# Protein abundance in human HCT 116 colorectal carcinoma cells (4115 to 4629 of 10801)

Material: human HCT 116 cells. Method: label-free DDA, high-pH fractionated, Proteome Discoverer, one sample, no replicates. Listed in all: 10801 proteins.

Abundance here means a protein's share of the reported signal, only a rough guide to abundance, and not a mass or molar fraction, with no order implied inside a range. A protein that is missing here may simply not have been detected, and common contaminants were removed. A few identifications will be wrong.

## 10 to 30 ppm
ABCA1 [O95477]
ABHD18 [Q0P651]
ACAD8 [Q9UKU7]
ACADS [P16219]
ACBD5 [Q5T8D3]
ACBD6 [Q9BR61]
ACSS2 [Q9NR19]
ADIRF [Q15847]
AGAP1 [Q9UPQ3]
AHDC1 [Q5TGY3]
AIDA [Q96BJ3]
AK6 [Q9Y3D8]
ALDH1L1 [O75891]
ALDH1L2 [Q3SY69]
ALDH5A1 [P51649]
AMDHD2 [Q9Y303]
ANK1 [P16157]
ANKRD27 [Q96NW4]
ANKRD40 [Q6AI12]
ANKRD50 [Q9ULJ7]
ANKRD52 [Q8NB46]
ANO1 [Q5XXA6]
ANPEP [P15144]
APOOL [Q6UXV4]
APTX [Q7Z2E3]
ARAF [P10398]
ARHGAP4 [P98171]
ARHGEF10L [Q9HCE6]
ARHGEF5 [Q12774]
ARL6IP5 [O75915]
ARMCX3 [Q9UH62]
ASXL1 [Q8IXJ9]
ATF7IP [Q6VMQ6]
ATM [Q13315]
ATP5F1EP2 [Q5VTU8]
ATP5MJ [P56378]
ATP6AP1 [Q15904]
ATP9B [O43861]
ATPAF2 [Q8N5M1]
ATRN [O75882]
B3GAT3 [O94766]
BCKDK [O14874]
BCL10 [O95999]
BCL2L13 [Q9BXK5]
BIN3 [Q9NQY0]
BRI3BP [Q8WY22]
BRPF1 [P55201]
BTD [P43251]
C19orf53 [Q9UNZ5]
C5orf22 [Q49AR2]
CAAP1 [Q9H8G2]
CACUL1 [Q86Y37]
CAMLG [P49069]
CAMSAP3 [Q9P1Y5]
CAP2 [P40123]
CASKIN2 [Q8WXE0]
CBLL1 [Q75N03]
CCDC186 [Q7Z3E2]
CCDC43 [Q96MW1]
CCDC88C [Q9P219]
CCNL1 [Q9UK58]
CD276 [Q5ZPR3]
CD55 [P08174]
CDC42BPG [Q6DT37]
CDC42EP1 [Q00587]
CDC42EP4 [Q9H3Q1]
CDK13 [Q14004]
CDYL [Q9Y232]
CEBPB [P17676]
CENPB [P07199]
CEP135 [Q66GS9]
CEP41 [Q9BYV8]
CEP68 [Q76N32]
CEP97 [Q8IW35]
CEPT1 [Q9Y6K0]
CFAP298 [P57076]
CFAP97 [Q9P2B7]
CHCHD1 [Q96BP2]
CHCHD4 [Q8N4Q1]
CHKB [Q9Y259]
CIAO3 [Q9H6Q4]
CKS1B [P61024]
CLCN3 [P51790]
CLCN7 [P51798]
CLN5 [O75503]
CNNM3 [Q8NE01]
COA3 [Q9Y2R0]
COL6A1 [P12109]
COMMD4 [Q9H0A8]
COQ5 [Q5HYK3]
COQ7 [Q99807]
CORO7 [P57737]
COX15 [Q7KZN9]
COX7A2L [O14548]
CRELD2 [Q6UXH1]
CSNK1G3 [Q9Y6M4]
CTH [P32929]
CTNNAL1 [Q9UBT7]
CWC25 [Q9NXE8]
CYB5A [P00167]
CYB5R4 [Q7L1T6]
CYBA [P13498]
DCTD [P32321]
DCTN3 [O75935]
DERPC [P0CG12]
DGKA [P23743]
DGKZ [Q13574]
DHRS1 [Q96LJ7]
DLGAP4 [Q9Y2H0]
DMXL1 [Q9Y485]
DNAAF10 [Q96MX6]
DNAJC17 [Q9NVM6]
DNTTIP1 [Q9H147]
DPCD [Q9BVM2]
DTNBP1 [Q96EV8]
DVL1 [O14640]
DYRK1A [Q13627]
EFR3A [Q14156]
EHBP1 [Q8NDI1]
EIF4EBP1 [Q13541]
ELF1 [P32519]
ELMO2 [Q96JJ3]
ELP4 [Q96EB1]
EMSY [Q7Z589]
ENGASE [Q8NFI3]
ERBB2 [P04626]
EREG [O14944]
ESS2 [Q96DF8]
EXD2 [Q9NVH0]
EXOSC1 [Q9Y3B2]
EXT2 [Q93063]
FAIM [Q9NVQ4]
FAM83B [Q5T0W9]
FANCA [O15360]
FARP2 [O94887]
FARS2 [O95363]
FBH1 [Q8NFZ0]
FBXO3 [Q9UK99]
FBXO42 [Q6P3S6]
FBXO7 [Q9Y3I1]
FCF1 [Q9Y324]
FCGBP [Q9Y6R7]
FCHO2 [Q0JRZ9]
FGD4 [Q96M96]
FHIP2A [Q5W0V3]
FLYWCH2 [Q96CP2]
FNBP1 [Q96RU3]
FNBP4 [Q8N3X1]
FNTB [P49356]
FOCAD [Q5VW36]
FRAS1 [Q86XX4]
FRMD8 [Q9BZ67]
FTSJ1 [Q9UET6]
FUT4 [P22083]
FZD6 [O60353]
GAPDHS [O14556]
GBA2 [Q9HCG7]
GDAP2 [Q9NXN4]
GGA3 [Q9NZ52]
GGCX [P38435]
GIGYF1 [O75420]
GINS1 [Q14691]
GINS2 [Q9Y248]
GIT2 [Q14161]
GMFB [P60983]
GMNN [O75496]
GPAT4 [Q86UL3]
GPATCH3 [Q96I76]
GPCPD1 [Q9NPB8]
GPRIN1 [Q7Z2K8]
GRK6 [P43250]
GSTCD [Q8NEC7]
GSTZ1 [O43708]
GTPBP3 [Q969Y2]
GTPBP6 [O43824]
HAUS2 [Q9NVX0]
HAUS4 [Q9H6D7]
HAUS8 [Q9BT25]
HAX1 [O00165]
HDAC3 [O15379]
HEATR3 [Q7Z4Q2]
HIKESHI [Q53FT3]
HMCES [Q96FZ2]
HMG20A [Q9NP66]
HMGN1 [P05114]
HS1BP3 [Q53T59]
HSBP1 [O75506]
HSDL1 [Q3SXM5]
HSPA12A [O43301]
ICAM1 [P05362]
IER3IP1 [Q9Y5U9]
IKBIP [Q70UQ0]
INO80 [Q9ULG1]
INPP5F [Q9Y2H2]
INTS12 [Q96CB8]
INTS2 [Q9H0H0]
INTS5 [Q6P9B9]
IQSEC1 [Q6DN90]
IRAK1 [P51617]
IRF3 [Q14653]
IRS1 [P35568]
IRS2 [Q9Y4H2]
JAGN1 [Q8N5M9]
KCTD3 [Q9Y597]
KCTD5 [Q9NXV2]
KDM1B [Q8NB78]
KGD4 [P82909]
KIAA1217 [Q5T5P2]
KIF18B [Q86Y91]
KIF1A [Q12756]
KLF16 [Q9BXK1]
KLHL26 [Q53HC5]
KTI12 [Q96EK9]
LAMA5 [O15230]
LAMB2 [P55268]
LAMB3 [Q13751]
LBH [Q53QV2]
LCMT1 [Q9UIC8]
LIAS [O43766]
LIN9 [Q5TKA1]
LMAN2L [Q9H0V9]
LNPK [Q9C0E8]
LRCH1 [Q9Y2L9]
LRRC8A [Q8IWT6]
LYPLAL1 [Q5VWZ2]
MADD [Q8WXG6]
MAP1A [P78559]
MAP3K4 [Q9Y6R4]
MAPK8 [P45983]
MAPKAPK2 [P49137]
MB21D2 [Q8IYB1]
MBNL1 [Q9NR56]
MCFD2 [Q8NI22]
MEAF6 [Q9HAF1]
MED13 [Q9UHV7]
MED18 [Q9BUE0]
MED20 [Q9H944]
MEF2D [Q14814]
METTL26 [Q96S19]
MGAT2 [Q10469]
MGMT [P16455]
MIA2 [Q96PC5]
MIB1 [Q86YT6]
MICAL1 [Q8TDZ2]
MICB [Q29980]
MICU2 [Q8IYU8]
MIDEAS [Q6PJG2]
MINPP1 [Q9UNW1]
MIX23 [Q4VC31]
MLST8 [Q9BVC4]
MMAB [Q96EY8]
MOB4 [Q9Y3A3]
MPDZ [O75970]
MPG [P29372]
MRFAP1 [Q9Y605]
MRPL10 [Q7Z7H8]
MRPL50 [Q8N5N7]
MRPL55 [Q7Z7F7]
MRPS11 [P82912]
MSRA [Q9UJ68]
MTA3 [Q9BTC8]
MTCL2 [O94964]
MTMR12 [Q9C0I1]
MTX3 [Q5HYI7]
MYO5C [Q9NQX4]
NAA16 [Q6N069]
NAB2 [Q15742]
NAF1 [Q96HR8]
NAGA [P17050]
NCAPH2 [Q6IBW4]
NCKIPSD [Q9NZQ3]
NCOA2 [Q15596]
NCOA4 [Q13772]
NCS1 [P62166]
NDE1 [Q9NXR1]
NEPRO [Q6NW34]
NEURL4 [Q96JN8]
NFX1 [Q12986]
NFYB [P25208]
NKIRAS1 [Q9NYS0]
NMNAT1 [Q9HAN9]
NMRAL1 [Q9HBL8]
NMT2 [O60551]
NNT [Q13423]
NOTCH1 [P46531]
NPAT [Q14207]
NPC1 [O15118]
NSL1 [Q96IY1]
NSMCE1 [Q8WV22]
NSMCE3 [Q96MG7]
NSRP1 [Q9H0G5]
NUDT12 [Q9BQG2]
NUDT16L1 [Q9BRJ7]
NUDT3 [O95989]
NUFIP1 [Q9UHK0]
NUP42 [O15504]
OBI1 [Q5W0B1]
OBSL1 [O75147]
ODC1 [P11926]
ODR4 [Q5SWX8]
ORC6 [Q9Y5N6]
OSBPL10 [Q9BXB5]
OSBPL6 [Q9BZF3]
PABIR2 [Q7Z309]
PARP9 [Q8IXQ6]
PAXX [Q9BUH6]
PCIF1 [Q9H4Z3]
PDE4DIP [Q5VU43]
PDE5A [O76074]
PDF [Q9HBH1]
PDZD8 [Q8NEN9]
PEX1 [O43933]
PHACTR4 [Q8IZ21]
PHF8 [Q9UPP1]
PHPT1 [Q9NRX4]
PIBF1 [Q8WXW3]
PIGK [Q92643]
PIGS [Q96S52]
PIK3CB [P42338]
PIP4K2A [P48426]
PLA2G4A [P47712]
PLAUR [Q03405]
PLD2 [O14939]
PLEKHF2 [Q9H8W4]
PLIN2 [Q99541]
PNISR [Q8TF01]
POLD3 [Q15054]
POLE2 [P56282]
POLG [P54098]
POLR1F [Q3B726]
POLR2F [P61218]
POLR3D [P05423]
POTEJ [P0CG39]
PPCDC [Q96CD2]
PPM1F [P49593]
PPP6C [O00743]
PRKAB2 [O43741]
PRKCI [P41743]
PROM1 [O43490]
PSD3 [Q9NYI0]
PSTPIP2 [Q9H939]
PTGR2 [Q8N8N7]
PTPN13 [Q12923]
PTPN6 [P29350]
PTPN9 [P43378]
PTRHD1 [Q6GMV3]
PURB [Q96QR8]
QKI [Q96PU8]
QPCTL [Q9NXS2]
RAB11FIP5 [Q9BXF6]
RAB12 [Q6IQ22]
RAB40C [Q96S21]
RAB4A [P20338]
RAD51 [Q06609]
RAD51C [O43502]
RAF1 [P04049]
RALB [P11234]
RANBP10 [Q6VN20]
RANGRF [Q9HD47]
RASA3 [Q14644]
RASA4B [C9J798]
RBCK1 [Q9BYM8]
RBSN [Q9H1K0]
RBX1 [P62877]
RC3H1 [Q5TC82]
RER1 [O15258]
RFK [Q969G6]
RHBDF2 [Q6PJF5]
RHOF [Q9HBH0]
RICTOR [Q6R327]
RIGI [O95786]
RINT1 [Q6NUQ1]
RIPK2 [O43353]
RLF [Q13129]
RNASEH1 [O60930]
RNF25 [Q96BH1]
RPP25L [Q8N5L8]
RRN3 [Q9NYV6]
RSBN1 [Q5VWQ0]
RSRC1 [Q96IZ7]
RSRC2 [Q7L4I2]
S100A9 [P06702]
SAC3D1 [A6NKF1]
SCML2 [Q9UQR0]
SCRN2 [Q96FV2]
SCYL3 [Q8IZE3]
SELENOH [Q8IZQ5]
SFMBT1 [Q9UHJ3]
SFXN2 [Q96NB2]
SFXN4 [Q6P4A7]
SGF29 [Q96ES7]
SH2D3A [Q9BRG2]
SHROOM2 [Q13796]
SHROOM3 [Q8TF72]
SIN3B [O75182]
SINHCAF [Q9NP50]
SIPA1L1 [O43166]
SKA3 [Q8IX90]
SKI [P12755]
SLC12A7 [Q9Y666]
SLC25A19 [Q9HC21]
SLC25A20 [O43772]
SLC25A4 [P12235]
SLC27A2 [O14975]
SLC30A1 [Q9Y6M5]
SLIT2 [O94813]
SLU7 [O95391]
SMARCAL1 [Q9NZC9]
SMG6 [Q86US8]
SMYD2 [Q9NRG4]
SMYD3 [Q9H7B4]
SNAP29 [O95721]
SNAPIN [O95295]
SNRPF [P62306]
SOS1 [Q07889]
SP1 [P08047]
SP100 [P23497]
SP3 [Q02447]
SPAG7 [O75391]
SPC24 [Q8NBT2]
SPECC1 [Q5M775]
SPG21 [Q9NZD8]
SPRY4 [Q9C004]
SPTB [P11277]
SREK1 [Q8WXA9]
SRXN1 [Q9BYN0]
STAM2 [O75886]
STK38 [Q15208]
STOM [P27105]
STX10 [O60499]
STX8 [Q9UNK0]
SURF1 [Q15526]
SYNJ2 [O15056]
SYNJ2BP [P57105]
SYNM [O15061]
SYT1 [P21579]
TAF5 [Q15542]
TARS2 [Q9BW92]
TAX1BP1 [Q86VP1]
TAX1BP3 [O14907]
TEDC1 [Q86SX3]
TEX30 [Q5JUR7]
TFAP4 [Q01664]
TIA1 [P31483]
TIMM23B [Q5SRD1]
TIMM29 [Q9BSF4]
TIMM8A [O60220]
TMEM126A [Q9H061]
TMEM165 [Q9HC07]
TMEM201 [Q5SNT2]
TMEM70 [Q9BUB7]
TMX3 [Q96JJ7]
TNFAIP2 [Q03169]
TNK1 [Q13470]
TOMM7 [Q9P0U1]
TOP3B [O95985]
TOR1A [O14656]
TOX4 [O94842]
TPRKB [Q9Y3C4]
TRAFD1 [O14545]
TRAPPC4 [Q9Y296]
TRAPPC9 [Q96Q05]
TRIM2 [Q9C040]
TRIM65 [Q6PJ69]
TRMU [O75648]
TSTD1 [Q8NFU3]
TTC9C [Q8N5M4]
TYMP [P19971]
UBAC1 [Q9BSL1]
UBASH3B [Q8TF42]
UBE2A [P49459]
UBP1 [Q9NZI7]
UBXN8 [O00124]
UGT8 [Q16880]
USP13 [Q92995]
USP25 [Q9UHP3]
USP32 [Q8NFA0]
USP54 [Q70EL1]
UTP23 [Q9BRU9]
VAMP7 [P51809]
VAMP8 [Q9BV40]
VEZT [Q9HBM0]
VPS18 [Q9P253]
VPS35L [Q7Z3J2]
VPS72 [Q15906]
WASHC4 [Q2M389]
WDR13 [Q9H1Z4]
WDR73 [Q6P4I2]
WDR76 [Q9H967]
WWC1 [Q8IX03]
WWP2 [O00308]
YEATS2 [Q9ULM3]
ZBTB2 [Q8N680]
ZC2HC1A [Q96GY0]
ZC3HAV1L [Q96H79]
ZCCHC3 [Q9NUD5]
ZDHHC13 [Q8IUH4]
ZFAND5 [O76080]
ZFC3H1 [O60293]
ZFPL1 [O95159]
ZKSCAN1 [P17029]
ZMYM1 [Q5SVZ6]
ZNF217 [O75362]
ZNF280B [Q86YH2]
ZNF292 [O60281]
ZNF385A [Q96PM9]
ZNF451 [Q9Y4E5]
ZNF462 [Q96JM2]
ZNF579 [Q8NAF0]
ZNF592 [Q92610]
ZNF609 [O15014]
ZNF668 [Q96K58]
ZNF697 [Q5TEC3]
ZNF800 [Q2TB10]
ZNHIT2 [Q9UHR6]